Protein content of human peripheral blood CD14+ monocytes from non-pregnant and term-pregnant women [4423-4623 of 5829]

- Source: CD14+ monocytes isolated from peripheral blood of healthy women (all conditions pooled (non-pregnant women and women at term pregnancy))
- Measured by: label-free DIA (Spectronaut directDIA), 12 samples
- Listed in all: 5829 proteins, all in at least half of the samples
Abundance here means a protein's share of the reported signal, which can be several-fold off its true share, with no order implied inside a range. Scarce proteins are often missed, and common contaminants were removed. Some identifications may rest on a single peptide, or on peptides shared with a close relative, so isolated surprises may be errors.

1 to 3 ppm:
Gene,Protein id,Protein name
AACS,Q86V21,Acetoacetyl-CoA synthetase
ABCC1,P33527,Multidrug resistance-associated protein 1
ABHD11,Q8NFV4,sn-1-specific diacylglycerol lipase ABHD11
ACACA,Q13085,Acetyl-CoA carboxylase 1
ACTR5,Q9H9F9,Actin-related protein 5
ACTR8,Q9H981,Actin-related protein 8
AFTPH,Q6ULP2,Aftiphilin
ANAPC1,Q9H1A4,Anaphase-promoting complex subunit 1
ANAPC7,Q9UJX3,Anaphase-promoting complex subunit 7
ANKS1A,Q92625,Ankyrin repeat and SAM domain-containing protein 1A
AP5M1,Q9H0R1,AP-5 complex subunit mu-1
AP5Z1,O43299,AP-5 complex subunit zeta-1
APCS,P02743,Serum amyloid P-component
APH1A,Q96BI3,Gamma-secretase subunit APH-1A
ARL15,Q9NXU5,ADP-ribosylation factor-like protein 15
ATG12,O94817,Ubiquitin-like protein ATG12
ATG16L1,Q676U5,Autophagy-related protein 16-1
B4GALT1,P15291,"Beta-1,4-galactosyltransferase 1"
BAG4,O95429,BAG family molecular chaperone regulator 4
BLOC1S3,Q6QNY0,Biogenesis of lysosome-related organelles complex 1 subunit 3
BLTP3B,A0JNW5,Bridge-like lipid transfer protein family member 3B
BRD1,O95696,Bromodomain-containing protein 1
BUD13,Q9BRD0,BUD13 homolog
CALCOCO2,Q13137,Calcium-binding and coiled-coil domain-containing protein 2
CALD1,Q05682,Caldesmon
CAMK1D,Q8IU85,Calcium/calmodulin-dependent protein kinase type 1D
CCDC134,Q9H6E4,Coiled-coil domain-containing protein 134
CCM2,Q9BSQ5,Cerebral cavernous malformations 2 protein
CD177,Q8N6Q3,CD177 antigen
CDK19,Q9BWU1,Cyclin-dependent kinase 19
CDKN1B,P46527,Cyclin-dependent kinase inhibitor 1B
CDKN2AIPNL,Q96HQ2,CDKN2AIP N-terminal-like protein
CHCHD5,Q9BSY4,Coiled-coil-helix-coiled-coil-helix domain-containing protein 5
CHRAC1,Q9NRG0,Chromatin accessibility complex protein 1
CKLF,Q9UBR5,Chemokine-like factor
CLN3,Q13286,Battenin
CMIP,Q8IY22,C-Maf-inducing protein
COG6,Q9Y2V7,Conserved oligomeric Golgi complex subunit 6
CSNK1G2,P78368,Casein kinase I isoform gamma-2
CXXC1,Q9P0U4,CXXC-type zinc finger protein 1
DAG1,Q14118,Dystroglycan 1
DBT,P11182,"Lipoamide acyltransferase component of branched-chain alpha-keto acid dehydrogenase complex, mitochondrial"
DMAC2L,Q99766,"ATP synthase subunit s, mitochondrial"
DPP8,Q6V1X1,Dipeptidyl peptidase 8
DSN1,Q9H410,Kinetochore-associated protein DSN1 homolog
EBNA1BP2,Q99848,Probable rRNA-processing protein EBP2
EHMT1,Q9H9B1,Histone-lysine N-methyltransferase EHMT1
EIF2D,P41214,Eukaryotic translation initiation factor 2D
EP400,Q96L91,E1A-binding protein p400
EPG5,Q9HCE0,Ectopic P granules protein 5 homolog
ERCC4,Q92889,DNA repair endonuclease XPF
ERCC5,P28715,DNA excision repair protein ERCC-5
FAM76B,Q5HYJ3,Protein FAM76B
FBXO3,Q9UK99,F-box only protein 3
FCGR3B,O75015,Low affinity immunoglobulin gamma Fc region receptor III-B
FERRY3,Q9NQ89,Ferry endosomal RAB5 effector complex subunit 3
FUNDC1,Q8IVP5,FUN14 domain-containing protein 1
FXN,Q16595,"Frataxin, mitochondrial"
GFM2,Q969S9,"Ribosome-releasing factor 2, mitochondrial"
GINS4,Q9BRT9,DNA replication complex GINS protein SLD5
GNPTG,Q9UJJ9,N-acetylglucosamine-1-phosphotransferase subunit gamma
GSPT2,Q8IYD1,Eukaryotic peptide chain release factor GTP-binding subunit ERF3B
GTF2E1,P29083,General transcription factor IIE subunit 1
GTF2H4,Q92759,General transcription factor IIH subunit 4
HELZ,P42694,Probable helicase with zinc finger domain
HSD17B8,Q92506,(3R)-3-hydroxyacyl-CoA dehydrogenase
IFNGR1,P15260,Interferon gamma receptor 1
IGKV3-7/IGKV3D-7/IGKV3-15,A0A075B6H7,Probable non-functional immunoglobulin kappa variable 3-7
INF2,Q27J81,Inverted formin-2
INTS6,Q9UL03,Integrator complex subunit 6
ITIH4,Q14624,Inter-alpha-trypsin inhibitor heavy chain H4
KLHDC4,Q8TBB5,Kelch domain-containing protein 4
LAMTOR5,O43504,Ragulator complex protein LAMTOR5
LENG8,Q96PV6,Leukocyte receptor cluster member 8
LHFPL2,Q6ZUX7,LHFPL tetraspan subfamily member 2 protein
LIG4,P49917,DNA ligase 4
LRSAM1,Q6UWE0,E3 ubiquitin-protein ligase LRSAM1
LSM5,Q9Y4Y9,U6 snRNA-associated Sm-like protein LSm5
MAZ,P56270,Myc-associated zinc finger protein
MBNL3,Q9NUK0,Muscleblind-like protein 3
MCAT,Q8IVS2,"Malonyl-CoA-acyl carrier protein transacylase, mitochondrial"
MCFD2,Q8NI22,Multiple coagulation factor deficiency protein 2
MCL1,Q07820,Induced myeloid leukemia cell differentiation protein Mcl-1
MED27,Q6P2C8,Mediator of RNA polymerase II transcription subunit 27
MED8,Q96G25,Mediator of RNA polymerase II transcription subunit 8
MEN1,A0A5F9ZHS3,Menin
METTL26,Q96S19,Methyltransferase-like 26
MFF,Q9GZY8,Mitochondrial fission factor
MFSD5,Q6N075,Molybdate-anion transporter
MIEN1,Q9BRT3,Migration and invasion enhancer 1
MNAT1,P51948,CDK-activating kinase assembly factor MAT1
MRC1,P22897,Macrophage mannose receptor 1
MRPL14,Q6P1L8,Large ribosomal subunit protein uL14m
MRPL18,Q9H0U6,Large ribosomal subunit protein uL18m
MRPS11,P82912,Small ribosomal subunit protein uS11m
MRPS6,P82932,Small ribosomal subunit protein bS6m
MT-ND2,P03891,NADH-ubiquinone oxidoreductase chain 2
MTMR12,Q9C0I1,Myotubularin-related protein 12
NCAPH,Q15003,Condensin complex subunit 2
NCBP3,Q53F19,Nuclear cap-binding protein subunit 3
NCKIPSD,Q9NZQ3,NCK-interacting protein with SH3 domain
NDOR1,Q9UHB4,NADPH-dependent diflavin oxidoreductase 1
NEDD8-MDP1,E9PL57,NEDD8-MDP1 readthrough
NHSL2,Q5HYW2,NHS-like protein 2
NLRP1,Q9C000,"NACHT, LRR and PYD domains-containing protein 1"
NSL1,Q96IY1,Kinetochore-associated protein NSL1 homolog
NUDCD3,Q8IVD9,NudC domain-containing protein 3
PAN2,Q504Q3,PAN2-PAN3 deadenylation complex catalytic subunit PAN2
PARG,Q86W56,Poly(ADP-ribose) glycohydrolase
PHIP,Q8WWQ0,PH-interacting protein
PI4KB,Q9UBF8,Phosphatidylinositol 4-kinase beta
PIAS1,O75925,E3 SUMO-protein ligase PIAS1
PIH1D1,Q9NWS0,PIH1 domain-containing protein 1
PLXND1,Q9Y4D7,Plexin-D1
PMF1,Q6P1K2,Polyamine-modulated factor 1
POLR1B,Q9H9Y6,DNA-directed RNA polymerase I subunit RPA2
POP1,Q99575,Ribonucleases P/MRP protein subunit POP1
PPFIBP2,Q8ND30,Liprin-beta-2
PRMT3,O60678,Protein arginine N-methyltransferase 3
PWP1,Q13610,Periodic tryptophan protein 1 homolog
RAB20,Q9NX57,Ras-related protein Rab-20
RABGGTB,P53611,Geranylgeranyl transferase type-2 subunit beta
RAC3,J3KSC4,Ras-related C3 botulinum toxin substrate 3
RANBP9,Q96S59,Ran-binding protein 9
RCL1,Q9Y2P8,RNA 3'-terminal phosphate cyclase-like protein
RELCH,Q9P260,RAB11-binding protein RELCH
RFC1,P35251,Replication factor C subunit 1
RIOX2,Q8IUF8,Ribosomal oxygenase 2
RNASEK,A0A0C4DH89,Ribonuclease kappa
RNF123,Q5XPI4,E3 ubiquitin-protein ligase RNF123
ROMO1,P60602,Reactive oxygen species modulator 1
RPAP1,Q9BWH6,RNA polymerase II-associated protein 1
RPL26,P61254,Large ribosomal subunit protein uL24
SAT2,Q96F10,Thialysine N-epsilon-acetyltransferase
SCAMP1,O15126,Secretory carrier-associated membrane protein 1
SCGB1D2,O95969,Secretoglobin family 1D member 2
SEMA4D,Q92854,Semaphorin-4D
SERPINB7,O75635,Serpin B7
SF3B5,Q9BWJ5,Splicing factor 3B subunit 5
SIRT2,Q8IXJ6,NAD-dependent protein deacetylase sirtuin-2
SLC12A7,Q9Y666,Solute carrier family 12 member 7
SLC1A4,P43007,Neutral amino acid transporter A
SLC25A35,Q3KQZ1,Solute carrier family 25 member 35
SLC2A6,Q9UGQ3,"Solute carrier family 2, facilitated glucose transporter member 6"
SMG9,Q9H0W8,Nonsense-mediated mRNA decay factor SMG9
SNX9,Q9Y5X1,Sorting nexin-9
SPG11,Q96JI7,Spatacsin
SPIN1,Q9Y657,Spindlin-1
SPNS3,Q6ZMD2,Protein spinster homolog 3
SPRYD7,Q5W111,SPRY domain-containing protein 7
STARD3,Q14849,StAR-related lipid transfer protein 3
STBD1,O95210,Starch-binding domain-containing protein 1
STK11IP,Q8N1F8,Serine/threonine-protein kinase 11-interacting protein
STK3,Q13188,Serine/threonine-protein kinase 3
STMN2,Q93045,Stathmin-2
STX16,O14662,Syntaxin-16
SUSD1,Q6UWL2,Sushi domain-containing protein 1
TAF5,Q15542,Transcription initiation factor TFIID subunit 5
TAPT1,Q6NXT6,Transmembrane anterior posterior transformation protein 1 homolog
TARBP1,Q13395,tRNA (guanosine(18)-2'-O)-methyltransferase TARBP1
TBPL1,P62380,TATA box-binding protein-like 1
TCP11L1,Q9NUJ3,T-complex protein 11-like protein 1
TEX264,Q9Y6I9,Testis-expressed protein 264
TFEB,P19484,Transcription factor EB
THTPA,Q9BU02,Thiamine-triphosphatase
TIAM1,Q13009,Rho guanine nucleotide exchange factor TIAM1
TIMM21,Q9BVV7,Mitochondrial import inner membrane translocase subunit Tim21
TJP2,Q9UDY2,Tight junction protein 2
TLK1,Q9UKI8,Serine/threonine-protein kinase tousled-like 1
TM7SF3,Q9NS93,Transmembrane 7 superfamily member 3
TMEM147,Q9BVK8,BOS complex subunit TMEM147
TMEM254,Q8TBM7,Transmembrane protein 254
TMEM41B,Q5BJD5,Transmembrane protein 41B
TMEM50B,P56557,Transmembrane protein 50B
TNIP2,Q8NFZ5,TNFAIP3-interacting protein 2
TP53BP1,Q12888,TP53-binding protein 1
TPM2,P07951,Tropomyosin beta chain
TRAPPC2L,Q9UL33,Trafficking protein particle complex subunit 2-like protein
TREM1,Q9NP99,Triggering receptor expressed on myeloid cells 1
TRIM56,Q9BRZ2,E3 ubiquitin-protein ligase TRIM56
TRMT2A,Q8IZ69,tRNA (uracil-5-)-methyltransferase homolog A
UNK,Q9C0B0,RING finger protein unkempt homolog
UPF3B,Q9BZI7,Regulator of nonsense transcripts 3B
UTP18,Q9Y5J1,U3 small nucleolar RNA-associated protein 18 homolog
UTP3,Q9NQZ2,Something about silencing protein 10
VEZF1,Q14119,Vascular endothelial zinc finger 1
VPS37C,A5D8V6,Vacuolar protein sorting-associated protein 37C
VRK3,Q8IV63,Serine/threonine-protein kinase VRK3
WAC,Q9BTA9,WW domain-containing adapter protein with coiled-coil
WDSUB1,Q8N9V3,"WD repeat, SAM and U-box domain-containing protein 1"
WLS,Q5T9L3,Protein wntless homolog
WRAP73,Q9P2S5,WD repeat-containing protein WRAP73
XRRA1,Q6P2D8,X-ray radiation resistance-associated protein 1
YEATS4,O95619,YEATS domain-containing protein 4
YPEL5,P62699,Protein yippee-like 5
ZC3H11A,O75152,Zinc finger CCCH domain-containing protein 11A
ZC3HC1,Q86WB0,Zinc finger C3HC-type protein 1
ZFAND1,Q8TCF1,AN1-type zinc finger protein 1
ZNF326,Q5BKZ1,DBIRD complex subunit ZNF326
ZNF598,Q86UK7,E3 ubiquitin-protein ligase ZNF598
ZNF622,Q969S3,Cytoplasmic 60S subunit biogenesis factor ZNF622